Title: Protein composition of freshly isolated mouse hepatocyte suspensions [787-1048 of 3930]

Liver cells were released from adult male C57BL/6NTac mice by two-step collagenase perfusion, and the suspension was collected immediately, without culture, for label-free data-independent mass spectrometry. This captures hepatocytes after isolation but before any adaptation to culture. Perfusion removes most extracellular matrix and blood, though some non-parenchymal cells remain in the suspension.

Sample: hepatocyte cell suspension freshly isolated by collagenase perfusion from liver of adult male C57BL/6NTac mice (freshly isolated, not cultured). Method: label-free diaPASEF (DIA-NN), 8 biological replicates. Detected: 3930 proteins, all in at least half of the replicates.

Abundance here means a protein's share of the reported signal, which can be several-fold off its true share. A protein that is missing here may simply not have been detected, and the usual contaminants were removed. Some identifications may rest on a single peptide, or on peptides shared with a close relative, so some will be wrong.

Sec16a (Protein transport protein Sec16A): 200 ppm; Sdc1 (Syndecan-1): 200 ppm; Pigr (Polymeric immunoglobulin receptor): 200 ppm; Pccb (Propionyl-CoA carboxylase beta chain, mitochondrial): 200 ppm; Ftcd (Formimidoyltransferase-cyclodeaminase): 200 ppm; Ndufa12 (NADH dehydrogenase [ubiquinone] 1 alpha subcomplex subunit 12): 200 ppm; Ppm1a (Protein phosphatase 1A): 200 ppm; Rrs1 (Ribosome biogenesis regulatory protein homolog): 200 ppm; Lsm3 (U6 snRNA-associated Sm-like protein LSm3): 200 ppm; Amacr (Alpha-methylacyl-CoA racemase): 200 ppm; Hnrnph1/Hnrnph2/Hnrnpf (Heterogeneous nuclear ribonucleoprotein H): 200 ppm; Aox3/Aox1 (Aldehyde oxidase 3): 200 ppm; Rpl22 (Large ribosomal subunit protein eL22): 200 ppm; Kng1 (Kininogen-1): 200 ppm; Gphn (Gephyrin): 200 ppm; Ndufs3 (NADH dehydrogenase [ubiquinone] iron-sulfur protein 3, mitochondrial): 200 ppm; Rps10 (Small ribosomal subunit protein eS10): 200 ppm; Fth1 (Ferritin heavy chain): 200 ppm.
Suclg1 (Succinate--CoA ligase [ADP/GDP-forming] subunit alpha, mitochondrial): 200 ppm; Ldlr (Low-density lipoprotein receptor): 200 ppm; Anpep (Aminopeptidase N): 200 ppm; Lyar (Cell growth-regulating nucleolar protein): 200 ppm; Rps8 (Small ribosomal subunit protein eS8): 200 ppm; Ppid (Peptidyl-prolyl cis-trans isomerase D): 200 ppm; Emd (Emerin): 200 ppm; Hnrnpdl (Heterogeneous nuclear ribonucleoprotein D-like): 200 ppm; Tomm70 (Mitochondrial import receptor subunit TOM70): 200 ppm; Ybx3 (Y-box-binding protein 3): 200 ppm; Gar1 (H/ACA ribonucleoprotein complex subunit 1): 190 ppm; COA4 (Cytochrome c oxidase assembly factor 4 homolog, mitochondrial): 190 ppm; Msra (Mitochondrial peptide methionine sulfoxide reductase): 190 ppm; Gprin3 (G protein-regulated inducer of neurite outgrowth 3): 190 ppm; Dmgdh (Dimethylglycine dehydrogenase, mitochondrial): 190 ppm; Vtn (Vitronectin): 190 ppm; Lzic (Protein LZIC): 190 ppm; Rps3 (Small ribosomal subunit protein uS3): 190 ppm.
Psip1 (PC4 and SFRS1-interacting protein): 190 ppm; Sf3b4 (Splicing factor 3B subunit 4): 190 ppm; Cd47 (Leukocyte surface antigen CD47): 190 ppm; Srsf9 (Serine/arginine-rich splicing factor 9): 190 ppm; Slco1a1 (Solute carrier organic anion transporter family member 1A1): 190 ppm; Pds5b (Sister chromatid cohesion protein PDS5 homolog B): 190 ppm; Pgm1 (Phosphoglucomutase-1): 190 ppm; Hacl1 (2-hydroxyacyl-CoA lyase 1): 190 ppm; Vbp1 (Prefoldin subunit 3): 190 ppm; Icam1 (Intercellular adhesion molecule 1): 190 ppm; Serpinc1 (Antithrombin-III): 190 ppm; Ivd (Isovaleryl-CoA dehydrogenase, mitochondrial): 190 ppm; Cyp2c70 (Cytochrome P450 2C70): 190 ppm; Maob (Amine oxidase [flavin-containing] B): 190 ppm; Rps3a (Small ribosomal subunit protein eS1): 190 ppm; Nufip2 (FMR1-interacting protein NUFIP2): 190 ppm; Ywhab (14-3-3 protein beta/alpha): 190 ppm; Lpp (Lipoma-preferred partner homolog): 190 ppm.
Psmc1 (26S proteasome regulatory subunit 4): 190 ppm; Hsd17b10 (3-hydroxyacyl-CoA dehydrogenase type-2): 190 ppm; Mecp2 (Methyl-CpG-binding protein 2): 180 ppm; Cda (Cytidine deaminase): 180 ppm; Denr (Density-regulated protein): 180 ppm; Ndufs1 (NADH-ubiquinone oxidoreductase 75 kDa subunit, mitochondrial): 180 ppm; Ces2e/Ces2c (Pyrethroid hydrolase Ces2e): 180 ppm; Bag1 (BAG family molecular chaperone regulator 1): 180 ppm; Ifi35 (Interferon-induced 35 kDa protein homolog): 180 ppm; Ppp2r1a (Serine/threonine-protein phosphatase 2A 65 kDa regulatory subunit A alpha isoform): 180 ppm; Golim4 (Golgi integral membrane protein 4): 180 ppm; Acadvl (Very long-chain specific acyl-CoA dehydrogenase, mitochondrial): 180 ppm; Ubqln2 (Ubiquilin-2): 180 ppm; Rpl5 (Large ribosomal subunit protein uL18): 180 ppm; Pin1 (Peptidyl-prolyl cis-trans isomerase NIMA-interacting 1): 180 ppm; Ewsr1 (RNA-binding protein EWS): 180 ppm; Rpl9 (Large ribosomal subunit protein uL6): 180 ppm; Pzp (Pregnancy zone protein): 180 ppm.
Zpr1 (Zinc finger protein ZPR1): 180 ppm; Hsbp1 (Heat shock factor-binding protein 1): 180 ppm; Rbmxl1/Rbmx (RNA binding motif protein, X-linked-like-1): 180 ppm; Zbtb8os (Protein archease): 180 ppm; Crkl (Crk-like protein): 180 ppm; Cobll1 (Cordon-bleu protein-like 1): 180 ppm; Hadh (Hydroxyacyl-coenzyme A dehydrogenase, mitochondrial): 180 ppm; Ifitm2 (Interferon-induced transmembrane protein 2): 180 ppm; Spr (Sepiapterin reductase): 180 ppm; Fam114a1 (Protein Noxp20): 180 ppm; Shfl (Shiftless antiviral inhibitor of ribosomal frameshifting protein homolog): 170 ppm; Mrps31 (Small ribosomal subunit protein mS31): 170 ppm; Apoa4 (Apolipoprotein A-IV): 170 ppm; Dnpep (Aspartyl aminopeptidase): 170 ppm; Prorsd1 (Prolyl-tRNA synthetase associated domain-containing protein 1): 170 ppm; Prdx2 (Peroxiredoxin-2): 170 ppm; Lyrm7 (Complex III assembly factor LYRM7): 170 ppm; Cs (Citrate synthase, mitochondrial): 170 ppm.
Wasf2 (Actin-binding protein WASF2): 170 ppm; Lman1 (Protein ERGIC-53): 170 ppm; Rps14 (Small ribosomal subunit protein uS11): 170 ppm; Mtss1 (Protein MTSS 1): 170 ppm; Enpep (Glutamyl aminopeptidase): 170 ppm; Nasp (Nuclear autoantigenic sperm protein): 170 ppm; Trir (Telomerase RNA component interacting RNase): 170 ppm; Sdf2l1 (Stromal cell-derived factor 2-like protein 1): 170 ppm; Atp5f1c (ATP synthase F(1) complex subunit gamma, mitochondrial): 170 ppm; Dctpp1 (dCTP pyrophosphatase 1): 170 ppm; Rexo2 (Oligoribonuclease, mitochondrial): 170 ppm; Uroc1 (Urocanate hydratase): 170 ppm; Bax (Apoptosis regulator BAX): 170 ppm; Mthfd1 (C-1-tetrahydrofolate synthase, cytoplasmic): 170 ppm; Hdgfl2 (Hepatoma-derived growth factor-related protein 2): 170 ppm; Fam234a (Protein FAM234A): 170 ppm; Gimap4 (GTPase IMAP family member 4): 170 ppm; Babam1 (BRISC and BRCA1-A complex member 1): 170 ppm.
Rbm39 (RNA-binding protein 39): 170 ppm; Vamp3/Vamp2 (Vesicle-associated membrane protein 3): 170 ppm; Phb2 (Prohibitin-2): 170 ppm; Agxt (Alanine--glyoxylate aminotransferase): 170 ppm; Psmb1 (Proteasome subunit beta type-1): 170 ppm; Luc7l (Putative RNA-binding protein Luc7-like 1): 160 ppm; Pdhb (Pyruvate dehydrogenase E1 component subunit beta, mitochondrial): 160 ppm; Eef1g (Elongation factor 1-gamma): 160 ppm; Ugp2 (UTP--glucose-1-phosphate uridylyltransferase): 160 ppm; Fam107b (Protein FAM107B): 160 ppm; Anxa11 (Annexin A11): 160 ppm; Actg1 (Actin, cytoplasmic 2): 160 ppm; Hsd17b4 (Peroxisomal multifunctional enzyme type 2): 160 ppm; Aldh7a1 (Alpha-aminoadipic semialdehyde dehydrogenase): 160 ppm; F11r (Junctional adhesion molecule A): 160 ppm; Dpp4 (Dipeptidyl peptidase 4): 160 ppm; Rab11b (Ras-related protein Rab-11B): 160 ppm; Sri (Sorcin): 160 ppm.
Igf2r (Cation-independent mannose-6-phosphate receptor): 160 ppm; Ube2r2 (Ubiquitin-conjugating enzyme E2 R2): 160 ppm; Ubl4a (Ubiquitin-like protein 4A): 160 ppm; Nqo2 (Ribosyldihydronicotinamide dehydrogenase [quinone]): 160 ppm; Stx16 (Syntaxin-16): 160 ppm; Hook3 (Protein Hook homolog 3): 160 ppm; Khdrbs1 (KH domain-containing, RNA-binding, signal transduction-associated protein 1): 160 ppm; Igbp1 (Immunoglobulin-binding protein 1): 160 ppm; Ndufb3 (NADH dehydrogenase [ubiquinone] 1 beta subcomplex subunit 3): 160 ppm; Mmut (Methylmalonyl-CoA mutase, mitochondrial): 160 ppm; Itga1 (Integrin alpha-1): 160 ppm; Phactr4 (Phosphatase and actin regulator 4): 160 ppm; Pnn (Pinin): 160 ppm; Nop56 (Nucleolar protein 56): 160 ppm; Nfyb (Nuclear transcription factor Y subunit beta): 160 ppm; Eci2 (Enoyl-CoA delta isomerase 2): 160 ppm; Me1 (NADP-dependent malic enzyme): 160 ppm; Chmp5 (Charged multivesicular body protein 5): 160 ppm.
Nectin2 (Nectin-2): 160 ppm; Ppp1r2 (Protein phosphatase inhibitor 2): 160 ppm; Rbbp7 (Histone-binding protein RBBP7): 160 ppm; Luc7l2 (Putative RNA-binding protein Luc7-like 2): 160 ppm; Cwc15 (Spliceosome-associated protein CWC15 homolog): 160 ppm; Prpf40a (Pre-mRNA-processing factor 40 homolog A): 160 ppm; Gstk1 (Glutathione S-transferase kappa 1): 160 ppm; Rpl26 (Large ribosomal subunit protein uL24): 160 ppm; Cyp1a2 (Cytochrome P450 1A2): 160 ppm; Timm44 (Mitochondrial import inner membrane translocase subunit TIM44): 160 ppm; Clip1 (CAP-Gly domain-containing linker protein 1): 160 ppm; Map7 (Ensconsin): 160 ppm; Naaa (N-acylethanolamine-hydrolyzing acid amidase): 160 ppm; Dnajb12 (DnaJ homolog subfamily B member 12): 160 ppm; Agmat (Guanidino acid hydrolase, mitochondrial): 160 ppm; Dag1 (Dystroglycan 1): 160 ppm; Ptgr2 (Prostaglandin reductase 2): 150 ppm; Hdlbp (Vigilin): 150 ppm.
Cfdp1 (Craniofacial development protein 1): 150 ppm; Por (NADPH--cytochrome P450 reductase): 150 ppm; Fcgr2 (Low affinity immunoglobulin gamma Fc region receptor II): 150 ppm; Srrm1 (Serine/arginine repetitive matrix protein 1): 150 ppm; Errfi1 (ERBB receptor feedback inhibitor 1): 150 ppm; Ssb (Lupus La protein homolog): 150 ppm; Fam3c (Protein FAM3C): 150 ppm; Snx2/Snx1 (Sorting nexin-2): 150 ppm; Slc27a5 (Long-chain fatty acid transport protein 5): 150 ppm; Nrn1 (Neuritin): 150 ppm; Spag7 (Sperm-associated antigen 7): 150 ppm; Bloc1s2 (Biogenesis of lysosome-related organelles complex 1 subunit 2): 150 ppm; Fkbp2 (Peptidyl-prolyl cis-trans isomerase FKBP2): 150 ppm; Ephx1 (Epoxide hydrolase 1): 150 ppm; Apoa5 (Apolipoprotein A-V): 150 ppm; Atp1b3 (Sodium/potassium-transporting ATPase subunit beta-3): 150 ppm; Nars1 (Asparagine--tRNA ligase, cytoplasmic): 150 ppm; Arfgap2 (ADP-ribosylation factor GTPase-activating protein 2): 150 ppm.
Rab7a (Ras-related protein Rab-7a): 150 ppm; Mlec (Malectin): 150 ppm; Pfdn5 (Prefoldin subunit 5): 150 ppm; Asah1 (Acid ceramidase): 150 ppm; Vamp5 (Vesicle-associated membrane protein 5): 150 ppm; Scarb1 (Scavenger receptor class B member 1): 150 ppm; Kmo (Kynurenine 3-monooxygenase): 150 ppm; Pbld1 (Phenazine biosynthesis-like domain-containing protein 1): 150 ppm; Lmnb1/Lmnb2/Lmna (Lamin-B1): 150 ppm; Rpl13 (Large ribosomal subunit protein eL13): 150 ppm; Ces1/Ces1f (Liver carboxylesterase 1): 150 ppm; Aga (N(4)-(beta-N-acetylglucosaminyl)-L-asparaginase): 150 ppm; Tbcel (Tubulin-specific chaperone cofactor E-like protein): 150 ppm; Ssbp1 (Single-stranded DNA-binding protein, mitochondrial): 140 ppm; Pam16 (Mitochondrial import inner membrane translocase subunit TIM16): 140 ppm; Fam25a (Protein FAM25A): 140 ppm; Pin4 (Peptidyl-prolyl cis-trans isomerase NIMA-interacting 4): 140 ppm; Ikbkg (NF-kappa-B essential modulator): 140 ppm.
Alad (Delta-aminolevulinic acid dehydratase): 140 ppm; Washc2 (WASH complex subunit 2): 140 ppm; Ccdc9 (Coiled-coil domain-containing protein 9): 140 ppm; Aldh3a2 (Aldehyde dehydrogenase family 3 member A2): 140 ppm; Zranb2 (Zinc finger Ran-binding domain-containing protein 2): 140 ppm; Otud6b (Deubiquitinase OTUD6B): 140 ppm; U2af1 (Splicing factor U2AF 35 kDa subunit): 140 ppm; Mcrip2 (MAPK regulated corepressor interacting protein 2): 140 ppm; Taco1 (Translational activator of cytochrome c oxidase 1): 140 ppm; Gtf2a1 (Transcription initiation factor IIA subunit 1): 140 ppm; Q80WR5 (UPF0688 protein C1orf174 homolog): 140 ppm; Rpl24 (Large ribosomal subunit protein eL24): 140 ppm; Leo1 (RNA polymerase-associated protein LEO1): 140 ppm; Ndufb4 (NADH dehydrogenase [ubiquinone] 1 beta subcomplex subunit 4): 140 ppm; Mrpl49 (Large ribosomal subunit protein mL49): 140 ppm; Paf1 (RNA polymerase II-associated factor 1 homolog): 140 ppm; Ube2g2 (Ubiquitin-conjugating enzyme E2 G2): 140 ppm; Slc38a3 (Sodium-coupled neutral amino acid transporter 3): 140 ppm.
Mphosph10 (U3 small nucleolar ribonucleoprotein protein MPP10): 140 ppm; Chmp1a (Charged multivesicular body protein 1a): 140 ppm; Hmgb3 (High mobility group protein B3): 140 ppm; Srrm2 (Serine/arginine repetitive matrix protein 2): 140 ppm; Gatc (Glutamyl-tRNA(Gln) amidotransferase subunit C, mitochondrial): 140 ppm; Klc4 (Kinesin light chain 4): 140 ppm; Mtpn (Myotrophin): 140 ppm; Ociad1 (OCIA domain-containing protein 1): 140 ppm; Nup58 (Nucleoporin p58/p45): 140 ppm; Cpped1 (Serine/threonine-protein phosphatase CPPED1): 140 ppm; Etfrf1 (Electron transfer flavoprotein regulatory factor 1): 140 ppm; Hspa1b (Heat shock 70 kDa protein 1B): 140 ppm; Glrx3 (Glutaredoxin-3): 140 ppm; Slc25a13 (Electrogenic aspartate/glutamate antiporter SLC25A13, mitochondrial): 140 ppm; Paip1 (Polyadenylate-binding protein-interacting protein 1): 140 ppm; Ube2b (Ubiquitin-conjugating enzyme E2 B): 140 ppm; Mapk1ip1l (MAPK-interacting and spindle-stabilizing protein-like): 140 ppm, found in 7 of 8; Sart1 (U4/U6.U5 tri-snRNP-associated protein 1): 140 ppm.
Grcc10 (Protein C10): 140 ppm; Cyp27a1 (Sterol 26-hydroxylase, mitochondrial): 140 ppm; Tkt (Transketolase): 130 ppm; Hmgcl (Hydroxymethylglutaryl-CoA lyase, mitochondrial): 130 ppm; Bcap31 (B-cell receptor-associated protein 31): 130 ppm; Eif2s2 (Eukaryotic translation initiation factor 2 subunit 2): 130 ppm; Abracl (Costars family protein ABRACL): 130 ppm; Cyp2a5 (Cytochrome P450 2A5): 130 ppm; Aadac (Arylacetamide deacetylase): 130 ppm; Rabep2 (Rab GTPase-binding effector protein 2): 130 ppm; Ccdc47 (PAT complex subunit CCDC47): 130 ppm; Qki (KH domain-containing RNA-binding protein QKI): 130 ppm; Gne (Bifunctional UDP-N-acetylglucosamine 2-epimerase/N-acetylmannosamine kinase): 130 ppm; Lactb2 (Endoribonuclease LACTB2): 130 ppm; Hibch (3-hydroxyisobutyryl-CoA hydrolase, mitochondrial): 130 ppm; Csad (Cysteine sulfinic acid decarboxylase): 130 ppm; Bphl (Serine hydrolase BPHL): 130 ppm; Gls2 (Glutaminase liver isoform, mitochondrial): 130 ppm.
Atxn2l (Ataxin-2-like protein): 130 ppm; Hpx (Hemopexin): 130 ppm; Ndufa5 (NADH dehydrogenase [ubiquinone] 1 alpha subcomplex subunit 5): 130 ppm; Srsf4 (Serine/arginine-rich splicing factor 4): 130 ppm; Pcyox1 (Prenylcysteine oxidase 1): 130 ppm; Hspb8 (Heat shock protein beta-8): 130 ppm; Pklr (Pyruvate kinase PKLR): 130 ppm; Shmt1 (Serine hydroxymethyltransferase, cytosolic): 130 ppm; Lsr (Lipolysis-stimulated lipoprotein receptor): 130 ppm; Rnf126 (E3 ubiquitin-protein ligase RNF126): 130 ppm.